**tal – Transaldolase, Bacillus subtilis [P19669]**

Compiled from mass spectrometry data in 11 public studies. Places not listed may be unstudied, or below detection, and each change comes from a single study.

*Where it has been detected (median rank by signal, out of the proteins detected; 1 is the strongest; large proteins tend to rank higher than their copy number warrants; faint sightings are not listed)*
• spores and germinating cells: rank 44 of 1500 (1 study)
• spores: rank 43 of 1300 (1 study)
• pellicle biofilm: rank 66 of 2500 (1 study)
• cultured cells: rank 130 of 1700 (6 studies, 52 to 470)

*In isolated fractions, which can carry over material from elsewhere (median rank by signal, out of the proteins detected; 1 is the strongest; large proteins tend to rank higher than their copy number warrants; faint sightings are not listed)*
• cultured cells, soluble fraction: rank 25 of 1700 (1 study)
• cultured cells, culture medium: rank 26 of 120 (1 study)
• cultured cells, cytosol: rank 100 of 930 (2 studies, 88 to 120)

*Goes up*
• Bacillus subtilis strain 168 (KM0) cells grown in mineral salt medium; 75 g/L surfactin (10 min) vs untreated: 1.6x (n=3)
• Bacillus subtilis PY79 wild-type cells; 3% ethanol (60 min) vs untreated: 2.7x (n=3)
• Bacillus subtilis PY79 cells with clean deletion of rsbRA-rsbS and all other stressosome components; 3% ethanol (60 min) vs untreated, in stressosome deletion strain: 2.9x (n=3)
• Bacillus subtilis PY79 cells with stop codons in rsbRA and rsbS and deletion of other stressosome components; 3% ethanol (60 min) vs untreated, in rsbRA/rsbS stop-codon strain: 2x (n=3)
• Bacillus subtilis cultures grown in LB medium at 37 °C; 60 min at 54 °C vs before heat shock, wild type: 2.4x (n=3)
• Bacillus subtilis cultures grown in LB medium at 37 °C; 60 min at 54 °C vs before heat shock, ymcA deletion: 2.2x (n=3)
• Bacillus subtilis 168 cells grown in LB; transition phase vs late exponential phase, ymcA deletion: 1.8x (n=4)
• pellicle biofilm of Bacillus subtilis NCIB 3610; 20 h vs 8 h of biofilm growth: 1.8x (n=3)
• pellicle biofilm of Bacillus subtilis NCIB 3610; 32 h vs 8 h of biofilm growth: 1.6x (n=3)